**F58F12.1 (ATP synthase subunit delta, mitochondrial) in Caenorhabditis elegans [Q09544]**

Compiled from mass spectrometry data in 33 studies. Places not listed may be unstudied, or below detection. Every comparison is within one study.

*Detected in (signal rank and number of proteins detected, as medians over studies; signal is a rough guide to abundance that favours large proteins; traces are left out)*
* L4 larva — rank 140 of 3800 (2 studies, 88 to 190)
* whole organism — rank 160 of 4500 (5 studies, 130 to 1300)
* adult worm — rank 140 of 2100 (1 study)
* whole body — rank 230 of 5100 (9 studies, middle half 110 to 500)
* intestine — rank 260 of 2100 (1 study)
* germline — rank 160 of 720 (1 study)
* whole worm — rank 240 of 1400 (1 study)
* gonad — rank 360 of 2500 (1 study)
* larva — rank 420 of 3300 (1 study)
* whole animal — rank 640 of 4700 (4 studies, 340 to 1500)
* dauer larva — rank 530 of 3100 (1 study)
* gravid adult — rank 1000 of 3400 (1 study)
* young adult — rank 990 of 3000 (4 studies, 180 to 1500)
* embryo — rank 920 of 1900 (1 study)

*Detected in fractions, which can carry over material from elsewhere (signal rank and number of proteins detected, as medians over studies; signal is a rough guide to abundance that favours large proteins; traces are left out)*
* whole animal, polysomes — rank 46 of 2900 (1 study)
* L4 larva, mitochondria — rank 120 of 5900 (1 study)
* whole animal, insoluble fraction — rank 460 of 3900 (1 study)
* whole-animal lysate, soluble fraction — rank 750 of 4000 (1 study)

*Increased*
* 1-day-old adult Caenorhabditis elegans wild-type worms; cisplatin (300 ug/ml, 6 h) vs untreated: 2.8× (n=4)

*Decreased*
* single whole adult Caenorhabditis elegans worms; adult day 10 vs adult day 1: 1.7× (n=10)
* insoluble fraction of lysate from non-synchronized hsp-17 deletion Caenorhabditis elegans heated at 37 °C; added Sip1 vs no added chaperone: 2.9× (n=4)

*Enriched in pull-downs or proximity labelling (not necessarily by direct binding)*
* GFP-Trap pull-downs from Caenorhabditis elegans; GCN-1 pull-down vs N2 control: 2.5× (n=3)
* anti-GFP immunoprecipitates from Caenorhabditis elegans animals; ENDU-2::EGFP pull-down vs control pull-down: quantified only in ENDU-2 IP (n=2)

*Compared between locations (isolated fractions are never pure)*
* Caenorhabditis elegans; gonad vs intestine, single-worm tissue: 1.8× lower (n=6)
* Caenorhabditis elegans; gonad vs intestine, tissue pooled from five worms: 2.5× lower (n=4)
* Caenorhabditis elegans; gonad vs intestine: 2.8× lower (n=3)